**Protein shortage in chiasmata 1 ortholog (Shoc1) in Mus musculus**

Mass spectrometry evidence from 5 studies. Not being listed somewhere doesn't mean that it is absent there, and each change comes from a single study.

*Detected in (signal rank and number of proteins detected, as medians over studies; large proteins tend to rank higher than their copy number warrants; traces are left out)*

- paw skin	#1800 of 6900 (2 studies, 870 to 2700)
- spermatocytes	#2200 of 7000 (1 study)

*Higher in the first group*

- sorted male germ cells from mouse testis | round spermatids vs late diplotene spermatocytes | 6× (n=3)
- sorted male germ cells from mouse testis | zygotene vs leptotene spermatocytes | 1.7× (n=3)

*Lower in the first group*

- back skin of adult mice | imiquimod with vehicle gel vs vehicle gel only | 2.1× (n=6)
- sorted male germ cells from mouse testis | early pachytene vs zygotene spermatocytes | 2× (n=3)
- sorted male germ cells from mouse testis | early diplotene vs late pachytene spermatocytes | 8.8× (n=3)
- testes of postnatal day 14 mice | Stra8-Cre Rnu11 (U11 snRNA) knockout vs control | 1.5× (n=3)